Dmel\CG18304, Uncharacterized protein, isoform D, Drosophila melanogaster [M9PCE3]

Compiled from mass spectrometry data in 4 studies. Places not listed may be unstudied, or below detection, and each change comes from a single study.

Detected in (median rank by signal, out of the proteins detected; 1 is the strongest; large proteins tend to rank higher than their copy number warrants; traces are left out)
- flight muscle — no. 640 of 2200 (1 study)
- testis — no. 2800 of 5700 (1 study)
- prepupa — no. 4500 of 6900 (1 study)

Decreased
- dissected guts of adult male Drosophila melanogaster | P. entomophila infection (16 h) vs uninfected | 1.6× (n=5)